**Cfhr4 (Complement factor H-related 4), Mus musculus**

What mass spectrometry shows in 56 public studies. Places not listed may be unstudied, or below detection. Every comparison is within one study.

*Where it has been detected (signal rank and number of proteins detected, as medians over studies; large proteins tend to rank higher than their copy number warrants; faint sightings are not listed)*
  blood plasma | #150 of 960 (5 studies, 130 to 200)
  afferent mesenteric lymph | #200 of 330 (1 study)
  thoracic aorta | #1000 of 7900 (1 study)
  synovial fluid cells | #670 of 3100 (1 study)
  efferent mesenteric lymph | #230 of 350 (1 study)
  kidney glomerulus | #1200 of 8800 (1 study)
  cerebrospinal fluid | #790 of 2000 (2 studies, 320 to 1300)
  heart left ventricle | #1400 of 5100 (1 study)
  superior mesenteric artery | #1200 of 2400 (1 study)
  gonadal adipose tissue | #2700 of 6400 (1 study)
  liver | #2700 of 5700 (23 studies, middle half 2200 to 2800)
  heart | #2500 of 4500 (10 studies, middle half 2000 to 2900)
  kidney | #3300 of 6600 (5 studies, 1800 to 4300)
  lung | #3600 of 7400 (4 studies, 3100 to 3700)
  glomerulus | #3500 of 6300 (1 study)
  subcutaneous white adipose tissue | #3400 of 6100 (1 study)
  bloodstream-form parasites (Trypanosoma brucei brucei with Mus musculus) | #3400 of 5300 (1 study)
  spleen | #4100 of 7400 (4 studies, 2900 to 4300)
  pancreas | #4500 of 7900 (1 study)
  glomeruli | #5400 of 9700 (1 study)
  colon | #4800 of 7500 (1 study)
  brain | #6900 of 11000 (1 study)

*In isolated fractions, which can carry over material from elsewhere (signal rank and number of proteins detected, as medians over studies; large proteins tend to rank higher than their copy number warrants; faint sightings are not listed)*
  blood plasma, extracellular vesicles | #12 of 1500 (1 study)
  blood serum, chylomicrons | #37 of 320 (1 study)
  blood serum, VLDL | #95 of 960 (1 study)
  blood serum, HDL | #120 of 610 (1 study)
  liver, extracellular matrix | #480 of 2800 (1 study)
  heart left ventricle, soluble fraction | #890 of 3800 (1 study)
  liver, post-nuclear supernatant | #1100 of 3800 (1 study)

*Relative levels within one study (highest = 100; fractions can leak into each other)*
  liver 100, kidney 69, brain 23
  kidney 100, heart 45, gonadal adipose tissue 30, liver 27, down to bone marrow 10

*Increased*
  high-fat diet vs regular chow diet, 3 months, in aorta of Ldlr-deficient mice: 1.8-fold (n=4)
  4 weeks vs 1 week of age, in kidney of C57BL/6J mice: quantified only in 4 weeks (n=10)
  cerulein-induced acute pancreatitis vs sham, in pancreas of mice: 2.4-fold (n=6)

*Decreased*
  5 days after Trypanosoma brucei brucei infection vs before infection, in control Black mice, in blood plasma of C57BL/6 (Black) mice: 4.2-fold (n=4)
  5 days after Trypanosoma brucei brucei infection vs before infection, in haptoglobin-knockout mice, in blood plasma of haptoglobin-knockout mice: 2.6-fold (n=4)
  12 days after Trypanosoma brucei brucei infection vs before infection, in control Black mice, in blood plasma of C57BL/6 (Black) mice: 1.9-fold (n=3)
  12 days after Trypanosoma brucei brucei infection vs before infection, in haptoglobin-knockout mice, in blood plasma of haptoglobin-knockout mice: 2.2-fold (n=3)
  pexidartinib (PLX3397) microglia depletion vs untreated control, in cerebrospinal fluid of 3-month-old C57BL/6J mice: 1.5-fold (n=9)

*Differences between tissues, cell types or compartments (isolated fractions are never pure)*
  kidney vs brain, in Mus musculus: 3-fold higher (n=2)
  liver vs brain, in Mus musculus: 4.4-fold higher (n=2)
  lung vs liver, ZT7, in Mus musculus nuclear extract: 1.7-fold lower (n=3)